# PLEOSDRAFT_1089032 – Glyco_hydro_cc domain-containing protein, Pleurotus ostreatus

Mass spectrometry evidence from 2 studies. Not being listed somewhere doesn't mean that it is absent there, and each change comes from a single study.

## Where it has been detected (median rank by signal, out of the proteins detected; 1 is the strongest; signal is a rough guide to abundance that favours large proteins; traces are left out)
cultured cells — #890 of 3500 (2 studies, 420 to 1400)

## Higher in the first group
xylose only vs glucose only as carbon source — Pleurotus ostreatus mycelium grown in submerged culture — 5.1× (n=2)
30% glucose/70% xylose vs glucose only as carbon source — Pleurotus ostreatus mycelium grown in submerged culture — 2.4× (n=2)